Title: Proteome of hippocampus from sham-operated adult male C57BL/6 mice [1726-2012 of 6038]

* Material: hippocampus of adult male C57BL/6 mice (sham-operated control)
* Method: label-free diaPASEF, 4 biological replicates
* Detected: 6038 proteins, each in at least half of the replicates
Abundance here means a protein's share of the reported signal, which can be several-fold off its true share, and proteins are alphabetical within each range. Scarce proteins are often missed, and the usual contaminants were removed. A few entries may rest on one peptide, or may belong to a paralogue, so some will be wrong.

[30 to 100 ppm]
gene_name	protein_name
Aamdc	Mth938 domain-containing protein
Abcb8	Mitochondrial potassium channel ATP-binding subunit
Abracl	Costars family protein ABRACL
Acaca	Acetyl-CoA carboxylase 1
Aco1	Cytoplasmic aconitate hydratase
Acot11	Acyl-coenzyme A thioesterase 11
Acyp1	Acylphosphatase-1
Adcy9	Adenylate cyclase type 9
Adgrb3	Adhesion G protein-coupled receptor B3
Ado	2-aminoethanethiol dioxygenase
Adprh	ADP-ribosylhydrolase ARH1
Adss1	Adenylosuccinate synthetase isozyme 1
Agfg1	Arf-GAP domain and FG repeat-containing protein 1
Ago3	Protein argonaute-3
Aimp1	Aminoacyl tRNA synthase complex-interacting multifunctional protein 1
Aip	AH receptor-interacting protein
Ap1s1	AP-1 complex subunit sigma-1A
Ap3s1	AP-3 complex subunit sigma-1
Ap3s2	AP-3 complex subunit sigma-2
Aplp1	Amyloid beta precursor like protein 1
App	Amyloid-beta precursor protein
Araf	Serine/threonine-protein kinase A-Raf
Arfip2	Arfaptin-2
Arhgef7	Rho guanine nucleotide exchange factor 7
Arl8a	ADP-ribosylation factor-like protein 8A
Arsb	Arylsulfatase B
Asap1	Arf-GAP with SH3 domain, ANK repeat and PH domain-containing protein 1
Asns	Asparagine synthetase [glutamine-hydrolyzing]
Aup1	Lipid droplet-regulating VLDL assembly factor AUP1
Avl9	Late secretory pathway protein AVL9 homolog
Bcl7a	B-cell CLL/lymphoma 7 protein family member A
Bola2	BolA-like protein 2
Braf	Serine/threonine-protein kinase B-raf
Brsk1	Serine/threonine-protein kinase BRSK1
Ca1	Carbonic anhydrase 1
Capn2	Calpain-2 catalytic subunit
Capza1	F-actin-capping protein subunit alpha-1
Cbr3	Carbonyl reductase [NADPH] 3
Ccdc177	Coiled-coil domain-containing protein 177
Ccny	Cyclin-Y
Cd82	CD82 antigen
Chl1	Neural cell adhesion molecule L1-like protein
Chmp1b2	Charged multivesicular body protein 1B2
Clip2	CAP-Gly domain-containing linker protein 2
Clpp	ATP-dependent Clp protease proteolytic subunit, mitochondrial
Cnpy2	Protein canopy homolog 2
Col19a1	Collagen alpha-1(XIX) chain
Col4a2	Collagen alpha-2(IV) chain
Copb2	Coatomer subunit beta'
Cops8	COP9 signalosome complex subunit 8
Cpne1	Copine-1
Cpne7	Copine-7
Cryl1	Lambda-crystallin homolog
Csnk1e	Casein kinase I isoform epsilon
Cspg5	Chondroitin sulfate proteoglycan 5
Cyb5a	Cytochrome b5
Cyp46a1	Cholesterol 24-hydroxylase
Dbt	Lipoamide acyltransferase component of branched-chain alpha-keto acid dehydrogenase complex, mitochondrial
Ddx19a	ATP-dependent RNA helicase DDX19A
Dgkb	Diacylglycerol kinase beta
Dlgap4	Disks large-associated protein 4
Dnaja3	DnaJ homolog subfamily A member 3, mitochondrial
Dnajc8	DnaJ homolog subfamily C member 8
Dock10	Dedicator of cytokinesis protein 10
Dpp3	Dipeptidyl peptidase 3
Eif2s2	Eukaryotic translation initiation factor 2 subunit 2
Eif2s3y	Eukaryotic translation initiation factor 2 subunit 3, Y-linked
Eif3b	Eukaryotic translation initiation factor 3 subunit B
Eif3d	Eukaryotic translation initiation factor 3 subunit D
Eif3g	Eukaryotic translation initiation factor 3 subunit G
Eif4a3	Eukaryotic initiation factor 4A-III
Eif4g1	Eukaryotic translation initiation factor 4 gamma 1
Eif4g2	Eukaryotic translation initiation factor 4 gamma 2
Eif5	Eukaryotic translation initiation factor 5
Eipr1	EARP and GARP complex-interacting protein 1
Emd	Emerin
Ephx2	Bifunctional epoxide hydrolase 2
Exoc1	Exocyst complex component 1
Exoc2	Exocyst complex component 2
Exoc3	Exocyst complex component 3
Exoc7	Exocyst complex component 7
Exoc8	Exocyst complex component 8
Fah	Fumarylacetoacetase
Fam107a	Actin-associated protein FAM107A
Fam98a	Protein FAM98A
Fbxl16	F-box/LRR-repeat protein 16
Fgf12	Fibroblast growth factor 12
Fhl1	Four and a half LIM domains protein 1
Fig4	Polyphosphoinositide phosphatase
Flna	Filamin-A
Frrs1l	DOMON domain-containing protein FRRS1L
Fry	Protein furry homolog
Fubp1	Far upstream element-binding protein 1
G6pdx	Glucose-6-phosphate 1-dehydrogenase X
Gabarapl2	Gamma-aminobutyric acid receptor-associated protein-like 2
Gabbr1	Gamma-aminobutyric acid type B receptor subunit 1
Gabra5	Gamma-aminobutyric acid receptor subunit alpha-5
Gabrg2	Gamma-aminobutyric acid receptor subunit gamma-2
Gak	Cyclin-G-associated kinase
Gcn1	Stalled ribosome sensor GCN1
Glb1	Beta-galactosidase
Gmppb	Mannose-1-phosphate guanylyltransferase catalytic subunit beta
Gnai3	Guanine nucleotide-binding protein G(i) subunit alpha-3
Gpc1	Glypican-1
Gpc4	Glypican-4
Grin2b	Glutamate receptor ionotropic, NMDA 2B
H1-3	Histone H1.3
H2ac21	Histone H2A type 2-B
Hadh	Hydroxyacyl-coenzyme A dehydrogenase, mitochondrial
Hdac11	Histone deacetylase 11
Hdgf	Hepatoma-derived growth factor
Hdhd3	Haloacid dehalogenase-like hydrolase domain-containing protein 3
Hebp1	Heme-binding protein 1
Hgs	Hepatocyte growth factor-regulated tyrosine kinase substrate
Hibch	3-hydroxyisobutyryl-CoA hydrolase, mitochondrial
Hnrnph2	Heterogeneous nuclear ribonucleoprotein H2
Hsd17b11	Estradiol 17-beta-dehydrogenase 11
Inpp1	Inositol polyphosphate 1-phosphatase
Ipo5	Importin-5
Irgq	Immunity-related GTPase family Q protein
Ist1	IST1 homolog
Isyna1	Inositol-3-phosphate synthase 1
Itsn1	Intersectin-1
Kif21a	Kinesin-like protein KIF21A
Kndc1	Kinase non-catalytic C-lobe domain-containing protein 1
Lamb2	Laminin subunit beta-2
Lars1	Leucine--tRNA ligase, cytoplasmic
Lin7a	Protein lin-7 homolog A
Lrp1	Prolow-density lipoprotein receptor-related protein 1
Lrpap1	Alpha-2-macroglobulin receptor-associated protein
Lrrc7	Leucine-rich repeat-containing protein 7
Mad1l1	Mitotic spindle assembly checkpoint protein MAD1
Map7d2	MAP7 domain-containing protein 2
Marcksl1	MARCKS-related protein
Matk	Megakaryocyte-associated tyrosine-protein kinase
Mccc1	Methylcrotonoyl-CoA carboxylase subunit alpha, mitochondrial
Mff	Mitochondrial fission factor
Mgll	Monoglyceride lipase
Micos10	MICOS complex subunit Mic10
Micu1	Calcium uptake protein 1, mitochondrial
Mlec	Malectin
Mlf2	Myeloid leukemia factor 2
Mpp1	55 kDa erythrocyte membrane protein
Mrrf	Ribosome-recycling factor, mitochondrial
Msn	Moesin
mt-Nd2	NADH-ubiquinone oxidoreductase chain 2
Mtdh	Protein LYRIC
Mtmr1	Phosphatidylinositol-3-phosphate phosphatase MTMR1
Mtor	Serine/threonine-protein kinase mTOR
Mtx1	Metaxin-1
Myh14	Myosin-14
Myo15a	Unconventional myosin-XV
Nae1	NEDD8-activating enzyme E1 regulatory subunit
Nampt	Nicotinamide phosphoribosyltransferase
Nbea	Neurobeachin
Ncoa1	Nuclear receptor coactivator 1
Nfs1	Cysteine desulfurase
Ngef	Ephexin-1
Nipsnap3b	Protein NipSnap homolog 3B
Nlgn4l	Neuroligin 4-like
Nmt1	Glycylpeptide N-tetradecanoyltransferase 1
Nos1	Nitric oxide synthase 1
Nova1	RNA-binding protein Nova-1
Nt5c3b	7-methylguanosine phosphate-specific 5'-nucleotidase
Nucb1	Nucleobindin-1
Nudcd3	NudC domain-containing protein 3
Nutf2	Nuclear transport factor 2
Oga	Protein O-GlcNAcase
Opalin	Opalin
Osbp	Oxysterol-binding protein 1
Pafah1b3	Platelet-activating factor acetylhydrolase IB subunit alpha1
Paip1	Polyadenylate-binding protein-interacting protein 1
Pcbd2	Pterin-4-alpha-carbinolamine dehydratase 2
Pcyox1	Prenylcysteine oxidase 1
Pcyt2	Ethanolamine-phosphate cytidylyltransferase
Pdia4	Protein disulfide-isomerase A4
Pdk1	[Pyruvate dehydrogenase (acetyl-transferring)] kinase isozyme 1, mitochondrial
Pds5a	Sister chromatid cohesion protein PDS5 homolog A
Phpt1	14 kDa phosphohistidine phosphatase
Pitpnc1	Cytoplasmic phosphatidylinositol transfer protein 1
Pitpnm1	Membrane-associated phosphatidylinositol transfer protein 1
Plcl2	Inactive phospholipase C-like protein 2
Plcxd3	PI-PLC X domain-containing protein 3
Plxna4	Plexin-A4
Pnp	Purine nucleoside phosphorylase
Ppfia2	Liprin-alpha-2
Ppp3cc	Serine/threonine-protein phosphatase 2B catalytic subunit gamma isoform
Prkar1a	cAMP-dependent protein kinase type I-alpha regulatory subunit
Prmt5	Protein arginine N-methyltransferase 5
Prpf19	Pre-mRNA-processing factor 19
Prpf31	U4/U6 small nuclear ribonucleoprotein Prp31
Psd	PH and SEC7 domain-containing protein 1
Psmb7	Proteasome subunit beta type-7
Psmd5	26S proteasome non-ATPase regulatory subunit 5
Ptprd	Receptor-type tyrosine-protein phosphatase delta
Pycr2	Pyrroline-5-carboxylate reductase 2
Pzp	Pregnancy zone protein
Q8C3W1	Uncharacterized protein C1orf198 homolog
Q9DAE8	UPF0739 protein C1orf74 homolog
Qars1	Glutamine--tRNA ligase
Qki	KH domain-containing RNA-binding protein QKI
Rab12	Ras-related protein Rab-12
Rab8b	Ras-related protein Rab-8B
Rabl6	Rab-like protein 6
Rad23a	UV excision repair protein RAD23 homolog A
Radil	Ras-associating and dilute domain-containing protein
Ralb	Ras-related protein Ral-B
Rangap1	Ran GTPase-activating protein 1
Rap2b	Ras-related protein Rap-2b
Rapgef4	Rap guanine nucleotide exchange factor 4
Rbbp9	Serine hydrolase RBBP9
Rbm12	RNA-binding protein 12
Rbm14	RNA-binding protein 14
Rbm8a	RNA-binding protein 8A
Rdh14	Retinol dehydrogenase 14
Relch	RAB11-binding protein RELCH
Rftn2	Raftlin-2
Rgs14	Regulator of G-protein signaling 14
Rnf14	E3 ubiquitin-protein ligase RNF14
Rpl32	Large ribosomal subunit protein eL32
Rps17	Small ribosomal subunit protein eS17
Rps2	Small ribosomal subunit protein uS5
Rps21	Small ribosomal subunit protein eS21
Ruvbl2	RuvB-like 2
Sarm1	NAD(+) hydrolase SARM1
Scamp4	Secretory carrier-associated membrane protein 4
Sdhc	Succinate dehydrogenase cytochrome b560 subunit, mitochondrial
Septin2	Septin-2
Sh3bgrl2	SH3 domain-binding glutamic acid-rich-like protein 2
Shisa7	Protein shisa-7
Slc25a1	Tricarboxylate transport protein, mitochondrial
Slc25a46	Mitochondrial outer membrane protein SLC25A46
Slc27a4	Long-chain fatty acid transport protein 4
Slirp	SRA stem-loop-interacting RNA-binding protein, mitochondrial
Smpd3	Sphingomyelin phosphodiesterase 3
Snrpd2	Small nuclear ribonucleoprotein Sm D2
Snx27	Sorting nexin-27
Snx3	Sorting nexin-3
Sorbs1	Sorbin and SH3 domain-containing protein 1
Sorbs2	Sorbin and SH3 domain-containing protein 2
Stk39	STE20/SPS1-related proline-alanine-rich protein kinase
Stom	Stomatin
Stub1	E3 ubiquitin-protein ligase CHIP
Supt16h	FACT complex subunit SPT16
Syne1	Nesprin-1
Tagln2	Transgelin-2
Tcea1	Transcription elongation factor A protein 1
Thrap3	Thyroid hormone receptor-associated protein 3
Timm44	Mitochondrial import inner membrane translocase subunit TIM44
Timm50	Mitochondrial import inner membrane translocase subunit TIM50
Tmem126a	Transmembrane protein 126A
Tmem150c	Transmembrane protein 150C
Tmem33	Transmembrane protein 33
Tmpo	Lamina-associated polypeptide 2, isoforms beta/delta/epsilon/gamma
Tmub1	Transmembrane and ubiquitin-like domain-containing protein 1
Tmx1	Thioredoxin-related transmembrane protein 1
Tmx3	Protein disulfide-isomerase TMX3
Tmx4	Thioredoxin-related transmembrane protein 4
Tom1	Target of Myb1 membrane trafficking protein
Tomm22	Mitochondrial import receptor subunit TOM22 homolog
Tpm2	Tropomyosin beta chain
Trap1	Heat shock protein 75 kDa, mitochondrial
Trio	Triple functional domain protein
Tsg101	Tumor susceptibility gene 101 protein
Txndc17	Thioredoxin domain-containing protein 17
U2af2	Splicing factor U2AF 65 kDa subunit
Uba5	Ubiquitin-like modifier-activating enzyme 5
Uba6	Ubiquitin-like modifier-activating enzyme 6
Ube2m	NEDD8-conjugating enzyme Ubc12
Ubqln1	Ubiquilin-1
Ubxn1	UBX domain-containing protein 1
Ubxn6	UBX domain-containing protein 6
Ufc1	Ubiquitin-fold modifier-conjugating enzyme 1
Ufm1	Ubiquitin-fold modifier 1
Upf1	Regulator of nonsense transcripts 1
Usp46	Ubiquitin carboxyl-terminal hydrolase 46
Usp7	Ubiquitin carboxyl-terminal hydrolase 7
Vars1	Valine--tRNA ligase
Vat1l	Synaptic vesicle membrane protein VAT-1 homolog-like
Vcl	Vinculin
Vps16	Vacuolar protein sorting-associated protein 16 homolog
Vps51	Vacuolar protein sorting-associated protein 51 homolog
Vps52	Vacuolar protein sorting-associated protein 52 homolog
Vta1	Vacuolar protein sorting-associated protein VTA1 homolog
Xpnpep1	Xaa-Pro aminopeptidase 1
Xpo7	Exportin-7
Zmym4	Zinc finger MYM-type protein 4